# Ixodes ricinus Putative antimicrobial peptide microplusin (V5GGW5)

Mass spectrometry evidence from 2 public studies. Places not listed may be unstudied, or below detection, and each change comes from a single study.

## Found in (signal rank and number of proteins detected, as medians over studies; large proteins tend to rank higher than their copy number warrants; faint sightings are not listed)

- eggs — rank 8 of 210 (1 study)

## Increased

- midgut of adult female Ixodes ricinus ticks; 4 days after detachment vs unfed: quantified only in 4 days after detach (n=3)
- midgut of adult female Ixodes ricinus ticks; 6 days after detachment vs unfed: quantified only in 6 days after detach (n=3)
- midgut of adult female Ixodes ricinus ticks; 11 days after detachment vs unfed: quantified only in 11 days after detach (n=3)